Mus musculus Tetraspanin-9 (Tspan9)

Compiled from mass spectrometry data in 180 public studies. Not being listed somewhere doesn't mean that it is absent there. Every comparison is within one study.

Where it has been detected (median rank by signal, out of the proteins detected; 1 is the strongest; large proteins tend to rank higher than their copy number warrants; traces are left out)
kidney glomerulus — no. 950 of 8800 (1 study)
superior mesenteric artery — no. 540 of 2400 (1 study)
mesangial cells — no. 650 of 3500 (1 study)
cardiomyocytes — no. 1100 of 5500 (1 study)
Hepa 1-6 cells — no. 1200 of 6100 (2 studies, 810 to 1500)
hepatoma cells — no. 1500 of 8600 (1 study)
thoracic aorta — no. 1500 of 7900 (1 study)
aortic root — no. 940 of 2400 (1 study)
glomerulus — no. 1600 of 6100 (5 studies, 640 to 2700)
glomeruli — no. 2100 of 9700 (1 study)
glomerular endothelial cells — no. 1300 of 4000 (1 study)
liver-recruited macrophages — no. 1700 of 4600 (1 study)
brain endothelial cells — no. 2000 of 5500 (3 studies, 1600 to 2500)
aorta — no. 1900 of 4200 (2 studies, 1400 to 2300)
cortex — no. 2400 of 6700 (1 study)
3T3-L1 adipocytes — no. 1600 of 3000 (1 study)
hepatocytes — no. 2400 of 6600 (3 studies, 1100 to 4800)
fetal liver HSPCs — no. 1800 of 3800 (1 study)
lung — no. 2200 of 5400 (16 studies, middle half 1300 to 2500)
kidney — no. 2300 of 5400 (14 studies, middle half 1800 to 2800)
primary hepatocytes — no. 2200 of 4900 (2 studies, 1600 to 2800)
hippocampal neurons — no. 2900 of 8000 (1 study)
cortical neurons — no. 2800 of 6900 (1 study)
heart — no. 2400 of 4900 (9 studies, middle half 1900 to 3300)
cerebral cortex — no. 2900 of 7100 (4 studies, 2200 to 5700)
stomach — no. 3100 of 8000 (2 studies, 2900 to 3400)
right ventricle — no. 2500 of 4800 (2 studies, 2100 to 2900)
bEnd.3 cells — no. 2600 of 5300 (2 studies, 2000 to 3200)
liver endothelial cells — no. 2300 of 4100 (1 study)
hippocampus — no. 3000 of 6700 (12 studies, middle half 2400 to 3300)
paw skin — no. 3100 of 6900 (2 studies, 2500 to 3700)
liver — no. 2900 of 5700 (36 studies, middle half 2300 to 3500)
splenic red pulp macrophages — no. 3000 of 6400 (1 study)
skeletal muscle — no. 3300 of 7500 (2 studies, 3200 to 3400)
colon — no. 3600 of 8700 (2 studies, 2200 to 5000)
astrocytes — no. 3200 of 6800 (2 studies, 2600 to 3900)
nucleus accumbens — no. 2900 of 5400 (1 study)
spleen — no. 3700 of 8200 (6 studies, 2900 to 5600)
hypothalamus — no. 3500 of 7100 (3 studies, 2900 to 3900)
corpus callosum — no. 2900 of 5100 (2 studies, 2300 to 3600)
intestine — no. 3600 of 7800 (2 studies, 3200 to 4100)
cerebellum — no. 3400 of 6700 (4 studies, 2800 to 4200)
gonadal white adipocytes — no. 3700 of 7600 (1 study)
jejunum — no. 3800 of 7600 (2 studies, 1600 to 5900)
left ventricle — no. 3000 of 4800 (3 studies, 2000 to 3000)
liver sinusoidal endothelial cells — no. 3500 of 6500 (1 study)
brain — no. 3500 of 6400 (12 studies, middle half 2900 to 4000)
adipose tissue — no. 3600 of 6500 (1 study)
brown adipose tissue — no. 3600 of 6000 (4 studies, 3200 to 4200)
C2C12 cells — no. 4000 of 7200 (1 study)
embryonic fibroblasts — no. 4100 of 6900 (6 studies, 3900 to 4900)
embryonic stem cells — no. 3900 of 6200 (2 studies, 2700 to 5000)
mIMCD3 cells — no. 3700 of 5400 (1 study)
sciatic nerve — no. 4300 of 7000 (3 studies, 4200 to 4700)
kidney tubules — no. 4300 of 6600 (1 study)
subcutaneous white adipose tissue — no. 4400 of 6900 (2 studies, 3800 to 5000)
retina — no. 4700 of 7700 (1 study)
ML-1 cells — no. 4600 of 7100 (1 study)
lung fibroblasts — no. 4600 of 7100 (1 study)
small intestine — no. 4500 of 6900 (1 study)
visceral adipose tissue — no. 5100 of 8700 (1 study)
subcutaneous adipose tissue — no. 5100 of 8700 (1 study)
muscle stem cells — no. 4600 of 6900 (1 study)
ovary — no. 5100 of 7900 (1 study)
pancreatic cancer cells — no. 5000 of 7100 (1 study)
striatum — no. 5200 of 7800 (1 study)
dorsal root ganglion — no. 6000 of 8800 (2 studies, 5200 to 6700)

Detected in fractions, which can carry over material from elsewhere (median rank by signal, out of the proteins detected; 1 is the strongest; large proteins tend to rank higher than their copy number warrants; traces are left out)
brain endothelial cells, extracellular vesicles — no. 150 of 4900 (1 study)
67NR cells, extracellular vesicles — no. 82 of 510 (1 study)
HCA1 hepatocellular carcinoma cells, extracellular vesicles — no. 110 of 560 (1 study)
B16-F10 cells, extracellular vesicles — no. 220 of 1400 (2 studies, 150 to 290)
B16-F1 cells, extracellular vesicles — no. 250 of 1500 (1 study)
dental epithelium, nucleus — no. 300 of 2000 (1 study)
brain microvessels, microvascular fragments — no. 650 of 9100 (1 study)
B16-F1R2 cells, extracellular vesicles — no. 280 of 1500 (1 study)
E0771 LM2 cells, plasma membrane — no. 430 of 3300 (1 study)
dermal microvascular endothelial cells, extracellular vesicles — no. 450 of 3300 (1 study)
brain, extracellular vesicles — no. 620 of 3700 (1 study)
brain and spinal cord, myelin — no. 1200 of 4400 (1 study)
small intestinal epithelial cells, membranes — no. 1500 of 6400 (1 study)
bone marrow, membranes — no. 2200 of 8900 (1 study)

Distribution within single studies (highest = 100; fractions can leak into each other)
mesangial cells 100, glomerular endothelial cells 35, podocytes 8
lung 100, kidney 12
dorsal spinal cord 100, paw skin 40, sciatic nerve 30, dorsal root ganglion 23
fractions of 4T1 cells: small extracellular vesicles 100, motile vesicles 4, large extracellular vesicles 3, 2800 g pellet 2, down to blebbisomes 2

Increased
Compound 27 Elovl1 inhibitor (5 days) vs vehicle, in cytoplasmic fraction of bone marrow cells from INR leukemic mice co-cultured with bone marrow endothelial cells: 1.6x (n=3)
Compound 27 Elovl1 inhibitor (7 days) vs vehicle, in membrane fraction of bone marrow cells from INR leukemic mice co-cultured with bone marrow endothelial cells: 1.8x (n=3)
4 weeks vs 1 week of age, in brain of C57BL/6J mice: 1.5x (n=9)
CYLD-deficient vs wild-type, day 4 of reprogramming, in mouse embryonic fibroblasts and early iPSC colonies during reprogramming with Yamanaka factors: 1.7x (n=3)
2iL to serum/LIF for 1 day vs 2iL, in mouse E14Tg2a embryonic stem cells: quantified only in SL day 1 (n=3)
2iL to serum/LIF for 7 days vs 2iL, in mouse E14Tg2a embryonic stem cells: quantified only in SL day 7 (n=3)
Rbm20 P635L knock-in vs wild type, in NP-40 soluble fraction of left ventricles of 14-17 week old mice: 1.7x (n=6)
Rbm20 R636Q knock-in vs wild type, in NP-40 soluble fraction of left ventricles of 14-17 week old mice: 1.7x (n=6)
C26 tumour-bearing cachexia vs PBS control, both vehicle-treated, in liver of adult male CD2F1 mice: 1.7x (n=4)
long-acting glucagon analogue vs vehicle, chow diet, in liver of mice: 1.8x (n=4)
long-acting glucagon analogue vs vehicle, wild type on high-fat diet, in liver of mice: 2.1x (n=4)
HCC recurrence vs no recurrence, in distant normal liver tissue of mice with hepatocellular carcinoma: 1.7x (n=7)

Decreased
200 nM halofuginone (5 h) vs untreated, in eIF2α A/A cells, in mouse embryonic fibroblasts with non-phosphorylatable eIF2α (S51A, A/A): 1.4x (n=2)
96 h vs 0 h, in mouse embryonic stem cell-derived gastruloids: quantified only in 0 h (n=3)
120 h vs 0 h, in mouse embryonic stem cell-derived gastruloids: quantified only in 0 h (n=3)
hepatocyte-specific Atg7 knockout vs control, in cytoplasmic fraction of livers from 3-month-old C57BL/6 mice: 1.7x
bleomycin vs saline, in Vcan heterozygous mice, in lung tissue of mice: 1.6x (n=3)
bleomycin (21 days) vs PBS, in wild type, in lung of adult C57BL/6J mice: 1.4x (n=3)
smooth muscle-specific LRP1 knockout vs wild type, in superior mesenteric artery of 14-week-old mice: 2.2x (n=4)

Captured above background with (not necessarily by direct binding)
FZD4-BioID pull-down vs GFP-BioID pull-down, in streptavidin pull-downs of V5-FZD4-BioID from mouse bEnd.3 brain endothelial cells vs streptavidin pull-downs of GFP-BioID from mouse bEnd.3 brain endothelial cells: quantified only in FZD4 bait (n=2)

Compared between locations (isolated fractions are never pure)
big EVs vs small EVs, in Mus musculus 4T1 cells: quantified only in small EVs (n=3)
MoVes vs small EVs, in extracellular vesicles from mouse 4T1 breast cancer cells: 20x lower (n=3)
brain capillary fraction vs whole brain lysate, in Mus musculus: 1.8x higher (n=4)
dorsal spinal cord vs dorsal root ganglia, in Mus musculus: 4.4x higher (n=6)
kidney vs brain, in Mus musculus: 1.5x higher (n=2)
lung vs kidney, in Mus musculus: 5.4x higher (n=3)
lung vs liver, ZT7, in Mus musculus nuclear extract: 3.5x higher (n=3)
lung vs liver, ZT10, in Mus musculus nuclear extract: 3.1x higher (n=3)
mesangial cells vs endothelial cells, in Mus musculus: 2.5x higher (n=5)
podocytes vs endothelial cells, in Mus musculus: 3.4x lower (n=5)